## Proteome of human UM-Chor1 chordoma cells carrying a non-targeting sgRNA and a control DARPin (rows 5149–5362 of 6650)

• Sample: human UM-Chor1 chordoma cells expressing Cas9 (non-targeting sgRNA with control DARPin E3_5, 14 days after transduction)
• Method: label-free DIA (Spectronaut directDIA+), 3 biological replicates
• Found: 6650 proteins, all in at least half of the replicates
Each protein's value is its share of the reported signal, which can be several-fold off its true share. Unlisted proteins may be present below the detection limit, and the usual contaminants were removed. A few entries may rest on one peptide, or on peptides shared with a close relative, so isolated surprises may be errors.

| gene | accession | protein name | amount (ppm) |
| --- | --- | --- | --- |
| NOTCH2 | Q04721 | Neurogenic locus notch homolog protein 2 | 6.2 |
| NDUFB7 | P17568 | NADH dehydrogenase [ubiquinone] 1 beta subcomplex subunit 7 | 6.2 |
| TERF2IP | Q9NYB0 | Telomeric repeat-binding factor 2-interacting protein 1 | 6.2 |
| UBXN8 | O00124 | UBX domain-containing protein 8 | 6.2 |
| RNF7 | Q9UBF6 | RING-box protein 2 | 6.2 |
| MRPL57 | Q9BQC6 | Large ribosomal subunit protein mL63 | 6.2 |
| AIG1 | Q9NVV5 | Androgen-induced gene 1 protein | 6.2 |
| CUEDC1 | Q9NWM3 | CUE domain-containing protein 1 | 6.2 |
| AGAP1 | Q9UPQ3 | Arf-GAP with GTPase, ANK repeat and PH domain-containing protein 1 | 6.2 |
| PGGHG | Q32M88 | Protein-glucosylgalactosylhydroxylysine glucosidase | 6.2 |
| BCR | P11274 | Breakpoint cluster region protein | 6.2 |
| MANEAL | Q5VSG8 | Glycoprotein endo-alpha-1,2-mannosidase-like protein | 6.2 |
| BCL2L13 | Q9BXK5 | Bcl-2-like protein 13 | 6.2 |
| RNASEH1 | O60930 | Ribonuclease H1 | 6.2 |
| RNF10 | Q8N5U6 | E3 ubiquitin-protein ligase RNF10 | 6.1 |
| SCAF4 | O95104 | SR-related and CTD-associated factor 4 | 6.1 |
| DHX8 | Q14562 | ATP-dependent RNA helicase DHX8 | 6.1 |
| DROSHA | Q9NRR4 | Ribonuclease 3 | 6.1 |
| GAB2 | Q9UQC2 | GRB2-associated-binding protein 2 | 6.1 |
| KLHL18 | O94889 | Kelch-like protein 18 | 6.1 |
| ENOSF1 | Q7L5Y1 | Mitochondrial enolase superfamily member 1 | 6.1 |
| STARD3 | Q14849 | StAR-related lipid transfer protein 3 | 6.1 |
| KTI12 | Q96EK9 | Protein KTI12 homolog | 6.1 |
| COL6A1 | P12109 | Collagen alpha-1(VI) chain | 6.1 |
| SMYD2 | Q9NRG4 | N-lysine methyltransferase SMYD2 | 6.1 |
| TAF4 | O00268 | Transcription initiation factor TFIID subunit 4 | 6.1 |
| TPST1 | O60507 | Protein-tyrosine sulfotransferase 1 | 6.1 |
| RALGAPA2 | Q2PPJ7 | Ral GTPase-activating protein subunit alpha-2 | 6.1 |
| CNEP1R1 | Q8N9A8 | Nuclear envelope phosphatase-regulatory subunit 1 | 6.1 |
| ANAPC10 | Q9UM13 | Anaphase-promoting complex subunit 10 | 6.1 |
| SLC11A2 | P49281 | Natural resistance-associated macrophage protein 2 | 6.1 |
| DGKZ | Q13574 | Diacylglycerol kinase zeta | 6.1 |
| RBM19 | Q9Y4C8 | Probable RNA-binding protein 19 | 6.1 |
| RRAGD | Q9NQL2 | Ras-related GTP-binding protein D | 6.1 |
| CCDC59 | Q9P031 | Thyroid transcription factor 1-associated protein 26 | 6.1 |
| BRAT1 | Q6PJG6 | Integrator complex assembly factor BRAT1 | 6.1 |
| SMAD4 | Q13485 | Mothers against decapentaplegic homolog 4 | 6 |
| ATG13 | O75143 | Autophagy-related protein 13 | 6 |
| AAGAB | Q6PD74 | Alpha- and gamma-adaptin-binding protein p34 | 6 |
| COL6A2 | P12110 | Collagen alpha-2(VI) chain | 6 |
| DCAF5 | Q96JK2 | DDB1- and CUL4-associated factor 5 | 6 |
| DGKQ | P52824 | Diacylglycerol kinase theta | 6 |
| CEP131 | Q9UPN4 | Centrosomal protein of 131 kDa | 6 |
| FAM133B | Q5BKY9 | Protein FAM133B | 6 |
| CACTIN | Q8WUQ7 | Splicing factor Cactin | 6 |
| SLC2A3/SLC2A14 | P11169 | Solute carrier family 2, facilitated glucose transporter member 3 | 6 |
| MAP2K7 | O14733 | Dual specificity mitogen-activated protein kinase kinase 7 | 6 |
| ZNF592 | Q92610 | Zinc finger protein 592 | 6 |
| LIMK1 | P53667 | LIM domain kinase 1 | 6 |
| DENND4C | Q5VZ89 | DENN domain-containing protein 4C | 6 |
| PLPP6 | Q8IY26 | Polyisoprenoid diphosphate/phosphate phosphohydrolase PLPP6 | 6 |
| PARG | Q86W56 | Poly(ADP-ribose) glycohydrolase | 5.9 |
| THOC5 | Q13769 | THO complex subunit 5 | 5.9 |
| MED15 | Q96RN5 | Mediator of RNA polymerase II transcription subunit 15 | 5.9 |
| NTAN1 | Q96AB6 | Protein N-terminal asparagine amidohydrolase | 5.9 |
| FIG4 | Q92562 | Polyphosphoinositide phosphatase | 5.9 |
| DMXL1 | Q9Y485 | DmX-like protein 1 | 5.9 |
| ESF1 | Q9H501 | ESF1 homolog | 5.9 |
| INTS15 | Q96N11 | Integrator complex subunit 15 | 5.9 |
| RBM15B | Q8NDT2 | Putative RNA-binding protein 15B | 5.9 |
| UQCRH | P07919 | Cytochrome b-c1 complex subunit 6, mitochondrial | 5.9 |
| TRIM33 | Q9UPN9 | E3 ubiquitin-protein ligase TRIM33 | 5.9 |
| MCL1 | Q07820 | Induced myeloid leukemia cell differentiation protein Mcl-1 | 5.9 |
| CTDNEP1 | O95476 | CTD nuclear envelope phosphatase 1 | 5.9 |
| SMARCAD1 | Q9H4L7 | SWI/SNF-related matrix-associated actin-dependent regulator of chromatin subfamily A containing DEAD/H box 1 | 5.9 |
| QRICH1 | Q2TAL8 | Transcriptional regulator QRICH1 | 5.9 |
| CETN2 | P41208 | Centrin-2 | 5.9 |
| CHST11 | Q9NPF2 | Carbohydrate sulfotransferase 11 | 5.9 |
| MLXIP | Q9HAP2 | MLX-interacting protein | 5.9 |
| PIKFYVE | Q9Y2I7 | 1-phosphatidylinositol 3-phosphate 5-kinase | 5.9 |
| ATP6V0A2 | Q9Y487 | V-type proton ATPase 116 kDa subunit a 2 | 5.9 |
| TOP3B | O95985 | DNA topoisomerase 3-beta-1 | 5.9 |
| DUSP11 | O75319 | RNA/RNP complex-1-interacting phosphatase | 5.9 |
| CXXC1 | Q9P0U4 | CXXC-type zinc finger protein 1 | 5.9 |
| HPCAL1 | P37235 | Hippocalcin-like protein 1 | 5.9 |
| REFSEQ:XP_001252647 | REFSEQ:XP_001252647 | taurus) similar to endopin 2B | 5.9 |
| CDC40 | O60508 | Pre-mRNA-processing factor 17 | 5.9 |
| LRCH4 | O75427 | Leucine-rich repeat and calponin homology domain-containing protein 4 | 5.8 |
| MPHOSPH8 | Q99549 | M-phase phosphoprotein 8 | 5.8 |
| MED20 | Q9H944 | Mediator of RNA polymerase II transcription subunit 20 | 5.8 |
| CDK16 | Q00536 | Cyclin-dependent kinase 16 | 5.8 |
| MED6 | O75586 | Mediator of RNA polymerase II transcription subunit 6 | 5.8 |
| GTPBP10 | A4D1E9 | GTP-binding protein 10 | 5.8 |
| ZC3H8 | Q8N5P1 | Zinc finger CCCH domain-containing protein 8 | 5.8 |
| COQ6 | Q9Y2Z9 | Ubiquinone biosynthesis monooxygenase COQ6, mitochondrial | 5.8 |
| NOL8 | Q76FK4 | Nucleolar protein 8 | 5.8 |
| NPHP3 | Q7Z494 | Nephrocystin-3 | 5.7 |
| CLDN12 | P56749 | Claudin-12 | 5.7 |
| MIPEP | Q99797 | Mitochondrial intermediate peptidase | 5.7 |
| TEP1 | Q99973 | Telomerase protein component 1 | 5.7 |
| CMC4 | P56277 | Cx9C motif-containing protein 4 | 5.7 |
| SMARCA2 | P51531 | SWI/SNF-related matrix-associated actin-dependent regulator of chromatin subfamily A member 2 | 5.7 |
| UNG | P13051 | Uracil-DNA glycosylase | 5.7 |
| TIMMDC1 | Q9NPL8 | Complex I assembly factor TIMMDC1, mitochondrial | 5.7 |
| ATR | Q13535 | Serine/threonine-protein kinase ATR | 5.7 |
| PTCD2 | Q8WV60 | Pentatricopeptide repeat-containing protein 2, mitochondrial | 5.7 |
| MTERF3 | Q96E29 | Transcription termination factor 3, mitochondrial | 5.7 |
| SDE2 | Q6IQ49 | Splicing regulator SDE2 | 5.7 |
| ZFHX4 | Q86UP3 | Zinc finger homeobox protein 4 | 5.7 |
| ARHGEF12 | Q9NZN5 | Rho guanine nucleotide exchange factor 12 | 5.6 |
| METTL3 | Q86U44 | N(6)-adenosine-methyltransferase catalytic subunit METTL3 | 5.6 |
| KIF1B | O60333 | Kinesin-like protein KIF1B | 5.6 |
| MTRES1 | Q9P0P8 | Mitochondrial transcription rescue factor 1 | 5.6 |
| UBR7 | Q8N806 | Putative E3 ubiquitin-protein ligase UBR7 | 5.6 |
| BLOC1S5 | Q8TDH9 | Biogenesis of lysosome-related organelles complex 1 subunit 5 | 5.6 |
| NDUFAF1 | Q9Y375 | Complex I intermediate-associated protein 30, mitochondrial | 5.6 |
| PDE4D | Q08499 | 3',5'-cyclic-AMP phosphodiesterase 4D | 5.6 |
| LMBRD2 | Q68DH5 | G-protein coupled receptor-associated protein LMBRD2 | 5.6 |
| SUN2 | Q9UH99 | SUN domain-containing protein 2 | 5.6 |
| CCDC12 | Q8WUD4 | Coiled-coil domain-containing protein 12 | 5.5 |
| PRKRIP1 | Q9H875 | PRKR-interacting protein 1 | 5.5 |
| GPATCH1 | Q9BRR8 | G patch domain-containing protein 1 | 5.5 |
| LZIC | Q8WZA0 | Protein LZIC | 5.5 |
| MARK1 | Q9P0L2 | Serine/threonine-protein kinase MARK1 | 5.5 |
| ARHGEF28 | Q8N1W1 | Rho guanine nucleotide exchange factor 28 | 5.5 |
| AKAP1 | Q92667 | A-kinase anchor protein 1, mitochondrial | 5.5 |
| ECSIT | Q9BQ95 | Evolutionarily conserved signaling intermediate in Toll pathway, mitochondrial | 5.5 |
| MED19 | A0JLT2 | Mediator of RNA polymerase II transcription subunit 19 | 5.5 |
| SHCBP1 | Q8NEM2 | SHC SH2 domain-binding protein 1 | 5.5 |
| UBXN7 | O94888 | UBX domain-containing protein 7 | 5.5 |
| TRAM2 | Q15035 | Translocating chain-associated membrane protein 2 | 5.5 |
| EPB41 | P11171 | Protein 4.1 | 5.5 |
| TAF6 | P49848 | Transcription initiation factor TFIID subunit 6 | 5.5 |
| ZDHHC12 | Q96GR4 | Palmitoyltransferase ZDHHC12 | 5.5 |
| CEP170B | Q9Y4F5 | Centrosomal protein of 170 kDa protein B | 5.5 |
| DOHH | Q9BU89 | Deoxyhypusine hydroxylase | 5.5 |
| GNB5 | O14775 | Guanine nucleotide-binding protein subunit beta-5 | 5.5 |
| PEX1 | O43933 | Peroxisomal ATPase PEX1 | 5.5 |
| MAPKAPK3 | Q16644 | MAP kinase-activated protein kinase 3 | 5.5 |
| KLHL22 | Q53GT1 | Kelch-like protein 22 | 5.4 |
| SLC25A40 | Q8TBP6 | Mitochondrial glutathione transporter SLC25A40 | 5.4 |
| NAT9 | Q9BTE0 | Alpha/beta-tubulin-N-acetyltransferase 9 | 5.4 |
| PARD6G/PARD6B/PARD6A | Q9BYG4 | Partitioning defective 6 homolog gamma | 5.4 |
| RETREG1 | Q9H6L5 | Reticulophagy regulator 1 | 5.4 |
| BCKDK | O14874 | Branched-chain alpha-ketoacid dehydrogenase kinase | 5.4 |
| ACTR8 | Q9H981 | Actin-related protein 8 | 5.4 |
| ANAPC2 | Q9UJX6 | Anaphase-promoting complex subunit 2 | 5.4 |
| NTN4 | Q9HB63 | Netrin-4 | 5.4 |
| NRP1 | O14786 | Neuropilin-1 | 5.4 |
| CCNDBP1 | O95273 | Cyclin-D1-binding protein 1 | 5.4 |
| HKDC1 | Q2TB90 | Hexokinase HKDC1 | 5.4 |
| MANBA | O00462 | Beta-mannosidase | 5.3 |
| SMPD2 | O60906 | Sphingomyelin phosphodiesterase 2 | 5.3 |
| MGAT4B | Q9UQ53 | Alpha-1,3-mannosyl-glycoprotein 4-beta-N-acetylglucosaminyltransferase B | 5.3 |
| F11R | Q9Y624 | Junctional adhesion molecule A | 5.3 |
| TRPS1 | Q9UHF7 | Zinc finger transcription factor Trps1 | 5.3 |
| EXD2 | Q9NVH0 | Exonuclease 3'-5' domain-containing protein 2 | 5.3 |
| TMEM50B | P56557 | Transmembrane protein 50B | 5.3 |
| PHKA2 | P46019 | Phosphorylase b kinase regulatory subunit alpha, liver isoform | 5.3 |
| ATG12 | O94817 | Ubiquitin-like protein ATG12 | 5.3 |
| R3HDM1 | Q15032 | R3H domain-containing protein 1 | 5.3 |
| SLC2A6 | Q9UGQ3 | Solute carrier family 2, facilitated glucose transporter member 6 | 5.3 |
| METTL14 | Q9HCE5 | N(6)-adenosine-methyltransferase non-catalytic subunit METTL14 | 5.3 |
| SP1 | P08047 | Transcription factor Sp1 | 5.3 |
| FBXO9 | Q9UK97 | F-box only protein 9 | 5.3 |
| SNUPN | O95149 | Snurportin-1 | 5.3 |
| DENND4A | Q7Z401 | C-myc promoter-binding protein | 5.3 |
| JUN | P05412 | Transcription factor Jun | 5.3 |
| INTS2 | Q9H0H0 | Integrator complex subunit 2 | 5.3 |
| DSTYK | Q6XUX3 | Dual serine/threonine and tyrosine protein kinase | 5.3 |
| GOLGA1 | Q92805 | Golgin subfamily A member 1 | 5.3 |
| RAD9A | Q99638 | Cell cycle checkpoint control protein RAD9A | 5.3 |
| BLOC1S4 | Q9NUP1 | Biogenesis of lysosome-related organelles complex 1 subunit 4 | 5.3 |
| XPO6 | Q96QU8 | Exportin-6 | 5.3 |
| MICU2 | Q8IYU8 | Calcium uptake protein 2, mitochondrial | 5.2 |
| MCAT | Q8IVS2 | Malonyl-CoA-acyl carrier protein transacylase, mitochondrial | 5.2 |
| SMIM20 | Q8N5G0 | Small integral membrane protein 20 | 5.2 |
| CPM | P14384 | Carboxypeptidase M | 5.2 |
| DVL3 | Q92997 | Segment polarity protein dishevelled homolog DVL-3 | 5.2 |
| FBXO25 | Q8TCJ0 | F-box only protein 25 | 5.2 |
| PCBD2 | Q9H0N5 | Pterin-4-alpha-carbinolamine dehydratase 2 | 5.2 |
| GLA | P06280 | Alpha-galactosidase A | 5.2 |
| UBA7 | P41226 | Ubiquitin-like modifier-activating enzyme 7 | 5.2 |
| PMM1 | Q92871 | Phosphomannomutase 1 | 5.2 |
| SIRT1 | Q96EB6 | NAD-dependent protein deacetylase sirtuin-1 | 5.2 |
| MAK16 | Q9BXY0 | Protein MAK16 homolog | 5.2 |
| AMOTL2 | Q9Y2J4 | Angiomotin-like protein 2 | 5.2 |
| TRIM68 | Q6AZZ1 | E3 ubiquitin-protein ligase TRIM68 | 5.1 |
| PTAR1 | Q7Z6K3 | Protein prenyltransferase alpha subunit repeat-containing protein 1 | 5.1 |
| AP5Z1 | O43299 | AP-5 complex subunit zeta-1 | 5.1 |
| MT-CYB | P00156 | Cytochrome b | 5.1 |
| METTL26 | Q96S19 | Methyltransferase-like 26 | 5.1 |
| TSKU | Q8WUA8 | Tsukushi | 5.1 |
| MIA3 | Q5JRA6 | Transport and Golgi organization protein 1 homolog | 5.1 |
| SPHK2 | Q9NRA0 | Sphingosine kinase 2 | 5.1 |
| TAF9/TAF9B | Q16594 | Transcription initiation factor TFIID subunit 9 | 5.1 |
| SMARCAL1 | Q9NZC9 | SWI/SNF-related matrix-associated actin-dependent regulator of chromatin subfamily A-like protein 1 | 5.1 |
| SBNO1 | A3KN83 | Protein strawberry notch homolog 1 | 5.1 |
| RHPN2 | Q8IUC4 | Rhophilin-2 | 5.1 |
| HAX1 | O00165 | HCLS1-associated protein X-1 | 5.1 |
| LDLRAP1 | Q5SW96 | Low density lipoprotein receptor adapter protein 1 | 5.1 |
| BLOC1S6 | Q9UL45 | Biogenesis of lysosome-related organelles complex 1 subunit 6 | 5.1 |
| PRORP | O15091 | Mitochondrial ribonuclease P catalytic subunit | 5.1 |
| PRIM2 | P49643 | DNA primase large subunit | 5.1 |
| MAP2K5 | Q13163 | Dual specificity mitogen-activated protein kinase kinase 5 | 5.1 |
| CHCHD1 | Q96BP2 | Small ribosomal subunit protein mS37 | 5.1 |
| NDUFA5 | Q16718 | NADH dehydrogenase [ubiquinone] 1 alpha subcomplex subunit 5 | 5 |
| ASB1 | Q9Y576 | Ankyrin repeat and SOCS box protein 1 | 5 |
| TNFAIP2 | Q03169 | Tumor necrosis factor alpha-induced protein 2 | 5 |
| RSRC1 | Q96IZ7 | Serine/Arginine-related protein 53 | 5 |
| SRD5A3 | Q9H8P0 | Polyprenal reductase | 5 |
| SLC35A3 | Q9Y2D2 | UDP-N-acetylglucosamine transporter | 5 |
| MAP3K11 | Q16584 | Mitogen-activated protein kinase kinase kinase 11 | 5 |
| RBSN | Q9H1K0 | Rabenosyn-5 | 5 |
| PPP1R21 | Q6ZMI0 | Protein phosphatase 1 regulatory subunit 21 | 5 |
| PSME3IP1 | Q9GZU8 | PSME3-interacting protein | 5 |
| ZNF160 | Q9HCG1 | Zinc finger protein 160 | 5 |
| PKP2 | Q99959 | Plakophilin-2 | 5 |
| PPL | O60437 | Periplakin | 5 |
| ARHGAP31 | Q2M1Z3 | Rho GTPase-activating protein 31 | 5 |
| KCMF1 | Q9P0J7 | E3 ubiquitin-protein ligase KCMF1 | 5 |
| KIAA0513 | O60268 | Uncharacterized protein KIAA0513 | 5 |
| SLMAP | Q14BN4 | Sarcolemmal membrane-associated protein | 5 |
| AGO1 | Q9UL18 | Protein argonaute-1 | 5 |